== Sus scrofa RFX5 (DNA-binding protein RFX5 isoform X1) [A0A286ZNU7] ==

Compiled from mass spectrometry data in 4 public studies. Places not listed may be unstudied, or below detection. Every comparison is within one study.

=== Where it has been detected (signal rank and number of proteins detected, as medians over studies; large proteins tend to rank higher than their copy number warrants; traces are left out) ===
- pituitary gland | rank 1500 of 6400 (1 study)
- lung | rank 2400 of 6100 (1 study)
- peripheral blood mononuclear cells | rank 1700 of 2800 (1 study)
- lung lower lobe | rank 2100 of 3200 (1 study)